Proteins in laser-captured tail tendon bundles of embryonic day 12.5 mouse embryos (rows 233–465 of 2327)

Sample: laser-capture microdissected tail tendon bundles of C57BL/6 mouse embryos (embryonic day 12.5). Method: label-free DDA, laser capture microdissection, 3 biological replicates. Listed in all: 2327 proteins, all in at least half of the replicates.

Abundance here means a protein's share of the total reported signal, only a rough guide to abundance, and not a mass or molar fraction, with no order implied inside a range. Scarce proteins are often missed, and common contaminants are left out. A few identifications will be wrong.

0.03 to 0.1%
Actn1, Alpha-actinin-1
Aldh2, Aldehyde dehydrogenase, mitochondrial
Alyref, THO complex subunit 4
Anp32a, Acidic leucine-rich nuclear phosphoprotein 32 family member A
Anp32b, Acidic leucine-rich nuclear phosphoprotein 32 family member B
Anxa1, Annexin A1
Ap2b1, AP-2 complex subunit beta
Arpc2, Actin-related protein 2/3 complex subunit 2
Arpc4, Actin-related protein 2/3 complex subunit 4
Atic, Bifunctional purine biosynthesis protein ATIC
Atp2a2, Sarcoplasmic/endoplasmic reticulum calcium ATPase 2
Atp5pb, ATP synthase peripheral stalk subunit b, mitochondrial
Bahcc1/Tnrc18, BAH and coiled-coil domain-containing protein 1
Bzw1, eIF5-mimic protein 2
Cacybp, Calcyclin-binding protein
Calu, Calumenin
Caprin1, Caprin-1
Capza2, F-actin-capping protein subunit alpha-2
Capzb, F-actin-capping protein subunit beta
Cdk1, Cyclin-dependent kinase 1
Ckap4, Cytoskeleton-associated protein 4
Ckb, Creatine kinase B-type
Cnn3, Calponin-3
Col1a2, Collagen alpha-2(I) chain
Col2a1, Collagen alpha-1(II) chain
Copa, Coatomer subunit alpha
Copb1, Coatomer subunit beta
Copb2, Coatomer subunit beta'
Cops2, COP9 signalosome complex subunit 2
Crabp1, Cellular retinoic acid-binding protein 1
Crmp1, Dihydropyrimidinase-related protein 1
Cs, Citrate synthase, mitochondrial
Csde1, Cold shock domain-containing protein E1
Cse1l, Exportin-2
Dars1, Aspartate--tRNA ligase, cytoplasmic
Dcakd, Dephospho-CoA kinase domain-containing protein
Ddah2, Putative hydrolase DDAH2
Ddost, Dolichyl-diphosphooligosaccharide--protein glycosyltransferase 48 kDa subunit
Ddx17, Probable ATP-dependent RNA helicase DDX17
Ddx6, Probable ATP-dependent RNA helicase DDX6
Des, Desmin
Dhx15, ATP-dependent RNA helicase DHX15
Dnmt1, DNA (cytosine-5)-methyltransferase 1
Eef1b, Elongation factor 1-beta
Eftud2, 116 kDa U5 small nuclear ribonucleoprotein component
Eif2s1, Eukaryotic translation initiation factor 2 subunit 1
Eif2s3x/Eif2s3y, Eukaryotic translation initiation factor 2 subunit 3, X-linked
Eif3b, Eukaryotic translation initiation factor 3 subunit B
Eif3c, Eukaryotic translation initiation factor 3 subunit C
Eif3e, Eukaryotic translation initiation factor 3 subunit E
Eif3f, Eukaryotic translation initiation factor 3 subunit F
Eif3i, Eukaryotic translation initiation factor 3 subunit I
Eif3l, Eukaryotic translation initiation factor 3 subunit L
Eif4h, Eukaryotic translation initiation factor 4H
Eif5a, Eukaryotic translation initiation factor 5A-1
Elp1, Elongator complex protein 1
Eprs1, Bifunctional glutamate/proline--tRNA ligase
Fabp5, Fatty acid-binding protein 5
Fkbp3, Peptidyl-prolyl cis-trans isomerase FKBP3
Flii, Protein flightless-1 homolog
Flnb, Filamin-B
Fus, RNA-binding protein FUS
G3bp1, Ras GTPase-activating protein-binding protein 1
Gcn1, Stalled ribosome sensor GCN1
Gmps, GMP synthase [glutamine-hydrolyzing]
Gnai2, Guanine nucleotide-binding protein G(i) subunit alpha-2
Gpi, Glucose-6-phosphate isomerase
Gstp1/Gstp2, Glutathione S-transferase P 1
Gtf2i, General transcription factor II-I
Hadha, Trifunctional enzyme subunit alpha, mitochondrial
Hbb-bh1/Hbb-bh0, Hemoglobin subunit beta-H1
Hbb-bs, Beta-globin
Hnrnpab, Heterogeneous nuclear ribonucleoprotein A/B
Hsph1, Heat shock protein 105 kDa
Hyou1, Hypoxia up-regulated protein 1
Iars1, Isoleucine--tRNA ligase, cytoplasmic
Idh1, Isocitrate dehydrogenase [NADP] cytoplasmic
Idh2, Isocitrate dehydrogenase [NADP], mitochondrial
Igf2bp3, Insulin-like growth factor 2 mRNA-binding protein 3
Ilf2, Interleukin enhancer-binding factor 2
Ilf3, Interleukin enhancer-binding factor 3
Impdh2, Inosine-5'-monophosphate dehydrogenase 2
Ipo5, Importin-5
Kars1, Lysine--tRNA ligase
Lama2, Laminin subunit alpha-2
Lap3, Cytosol aminopeptidase
Ldhb, L-lactate dehydrogenase B chain
Lmna, Prelamin-A/C
Lrpprc, Leucine-rich PPR motif-containing protein, mitochondrial
Lrrc59, Leucine-rich repeat-containing protein 59
Lyz1/Lyz2, Lysozyme C-1
Macroh2a1, Core histone macro-H2A.1
Macroh2a2, Core histone macro-H2A.2
Mapk1, Mitogen-activated protein kinase 1
Marcks, Myristoylated alanine-rich C-kinase substrate
Marcksl1, MARCKS-related protein
Mat2a, S-adenosylmethionine synthase isoform type-2
Mcm2, DNA replication licensing factor MCM2
Mcm3, DNA replication licensing factor MCM3
Mcm4, DNA replication licensing factor MCM4
Mcm5, DNA replication licensing factor MCM5
Mcm7, DNA replication licensing factor MCM7
Mdh1, Malate dehydrogenase, cytoplasmic
Mest, Mesoderm-specific transcript protein
Mif, Macrophage migration inhibitory factor
Mtco2, Cytochrome c oxidase subunit 2
Mthfd1, C-1-tetrahydrofolate synthase, cytoplasmic
Mybbp1a, Myb-binding protein 1A
Myh7, Myosin-7
Myl11, Myosin regulatory light chain 11
Myl12a, Myosin, light chain 12A, regulatory, non-sarcomeric
Naca, Nascent polypeptide-associated complex subunit alpha, muscle-specific form
Nap1l4, Nucleosome assembly protein 1-like 4
Ncam1, Neural cell adhesion molecule 1
Npepps, Puromycin-sensitive aminopeptidase
Nsfl1c, NSFL1 cofactor p47
Nt5dc2, 5'-nucleotidase domain containing 2
Nudc, Nuclear migration protein nudC
Numa1, Nuclear mitotic apparatus protein 1
Paics, Bifunctional phosphoribosylaminoimidazole carboxylase/phosphoribosylaminoimidazole succinocarboxamide synthetase
Park7, Parkinson disease protein 7 homolog
Parp1, Poly [ADP-ribose] polymerase 1
Pcna, Proliferating cell nuclear antigen
Pfkl, ATP-dependent 6-phosphofructokinase, liver type
Pgd, 6-phosphogluconate dehydrogenase, decarboxylating
Phb1, Prohibitin 1
Phgdh, D-3-phosphoglycerate dehydrogenase
Plec, Plectin
Ppp2r1a, Serine/threonine-protein phosphatase 2A 65 kDa regulatory subunit A alpha isoform
Prdx6, Peroxiredoxin-6
Prpf19, Pre-mRNA-processing factor 19
Psat1, Phosphoserine aminotransferase
Psma1, Proteasome subunit alpha type-1
Psma3, Proteasome subunit alpha type-3
Psma4, Proteasome subunit alpha type-4
Psma5, Proteasome subunit alpha type-5
Psma6, Proteasome subunit alpha type-6
Psma7, Proteasome subunit alpha type-7
Psmb1, Proteasome subunit beta type-1
Psmb5, Proteasome subunit beta type-5
Psmc2, 26S proteasome regulatory subunit 7
Psmc4, 26S proteasome regulatory subunit 6B
Psmc5, 26S proteasome regulatory subunit 8
Psmc6, 26S proteasome regulatory subunit 10B
Psmd1, 26S proteasome non-ATPase regulatory subunit 1
Psmd11, 26S proteasome non-ATPase regulatory subunit 11
Psmd13, 26S proteasome non-ATPase regulatory subunit 13
Psmd6, 26S proteasome non-ATPase regulatory subunit 6
Ptk7, Inactive tyrosine-protein kinase 7
Qars1, Glutamine--tRNA ligase
Rab11a/Rab11b, Ras-related protein Rab-11A
Rab1a, Ras-related protein Rab-1A
Rab6a, Ras-related protein Rab-6A
Rac1/Rac3/Rac2, Ras-related C3 botulinum toxin substrate 1
Raly, RNA-binding protein Raly
Ranbp1, Ran-specific GTPase-activating protein
Rars1, Arginine--tRNA ligase, cytoplasmic
Rbm14, RNA-binding protein 14
Rbm3, RNA-binding protein 3
Rcc2, Protein RCC2
Rpl10/Rpl10l, Large ribosomal subunit protein uL16
Rpl18a, Large ribosomal subunit protein eL20
Rpl19, Large ribosomal subunit protein eL19
Rpl22, Large ribosomal subunit protein eL22
Rpl24, Large ribosomal subunit protein eL24
Rpl27a, Large ribosomal subunit protein uL15
Rpl3, Large ribosomal subunit protein uL3
Rpl30, Large ribosomal subunit protein eL30
Rpl34, Large ribosomal subunit protein eL34
Rpl35, Large ribosomal subunit protein uL29
Rpl35a, Large ribosomal subunit protein eL33
Rpl5, Large ribosomal subunit protein uL18
Rpl9, Large ribosomal subunit protein uL6
Rpn1, Dolichyl-diphosphooligosaccharide--protein glycosyltransferase subunit 1
Rps10, Small ribosomal subunit protein eS10
Rps17, Small ribosomal subunit protein eS17
Rps20, Small ribosomal subunit protein uS10
Rps21, Small ribosomal subunit protein eS21
Rps24, Small ribosomal subunit protein eS24
Rps28, Small ribosomal subunit protein eS28
Rps6, Small ribosomal subunit protein eS6
Rps7, Small ribosomal subunit protein eS7
Rrbp1, Ribosome-binding protein 1
Rrm1, Ribonucleoside-diphosphate reductase large subunit
Ruvbl1, RuvB-like 1
Ruvbl2, RuvB-like 2
Sarnp, SAP domain-containing ribonucleoprotein
Sdha, Succinate dehydrogenase [ubiquinone] flavoprotein subunit, mitochondrial
Septin11, Septin-11
Septin2, Septin-2
Septin7, Septin-7
Septin9, Septin-9
Serbp1, SERPINE1 mRNA-binding protein 1
Sf3a1, Splicing factor 3A subunit 1
Sf3b1, Splicing factor 3B subunit 1
Sf3b2, Splicing factor 3B subunit 2
Shmt2, Serine hydroxymethyltransferase, mitochondrial
Smarca5, SWI/SNF-related matrix-associated actin-dependent regulator of chromatin subfamily A member 5
Smc2, Structural maintenance of chromosomes protein 2
Snrpa, U1 small nuclear ribonucleoprotein A
Snrpd2, Small nuclear ribonucleoprotein Sm D2
Snrpd3, Small nuclear ribonucleoprotein Sm D3
Sod1, Superoxide dismutase [Cu-Zn]
Srrm2, Serine/arginine repetitive matrix protein 2
Srsf2, Serine/arginine-rich splicing factor 2
Srsf5, Serine/arginine-rich splicing factor 5
Strap, Serine-threonine kinase receptor-associated protein
Sub1, Activated RNA polymerase II transcriptional coactivator p15
Supt16h, FACT complex subunit SPT16
Syncrip, Heterogeneous nuclear ribonucleoprotein Q
Tardbp, TAR DNA-binding protein 43
Tf, Serotransferrin
Thrap3, Thyroid hormone receptor-associated protein 3
Tmed9, Transmembrane emp24 domain-containing protein 9
Tmpo, Lamina-associated polypeptide 2, isoforms alpha/zeta
Top2b, DNA topoisomerase 2-beta
Tpm1, Tropomyosin alpha-1 chain
Tpm4, Tropomyosin alpha-4 chain
Tpr, Nucleoprotein TPR
Tpt1, Translationally-controlled tumor protein
Tra2b, Transformer-2 protein homolog beta
Tubb3, Tubulin beta-3 chain
Tufm, Elongation factor Tu, mitochondrial
Txn, Thioredoxin
Ube2n, Ubiquitin-conjugating enzyme E2 N
Uqcrc2, Cytochrome b-c1 complex subunit 2, mitochondrial
Vdac2, Non-selective voltage-gated ion channel VDAC2
Ybx1, Y-box-binding protein 1
Ywhab, 14-3-3 protein beta/alpha
Ywhag, 14-3-3 protein gamma
Ywhah, 14-3-3 protein eta
Ywhaq, 14-3-3 protein theta

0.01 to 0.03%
Psmb6, Proteasome subunit beta type-6